## yxeE (Protein YxeE) in Bacillus subtilis [P54944]

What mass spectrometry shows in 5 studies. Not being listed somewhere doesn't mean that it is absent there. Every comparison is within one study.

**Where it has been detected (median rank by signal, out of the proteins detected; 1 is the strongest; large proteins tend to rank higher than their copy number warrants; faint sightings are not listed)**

- spores; #86 of 1300 (1 study)
- endospores; #30 of 140 (1 study)
- spores and germinating cells; #220 of 1500 (1 study)

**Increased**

- 20 h vs 8 h of biofilm growth [pellicle biofilm of Bacillus subtilis NCIB 3610]: quantified only in 20 h (n=3)
- 32 h vs 8 h of biofilm growth [pellicle biofilm of Bacillus subtilis NCIB 3610]: quantified only in 32 h (n=3)
- moderate high-pressure superdormant spores vs initial dormant spores [spores of Bacillus subtilis strain PS533]: 2.5x (n=4)

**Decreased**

- ymcA deletion vs wild type, before heat shock [Bacillus subtilis cultures grown in LB medium at 37 °C]: quantified only in WT 0 min (n=3)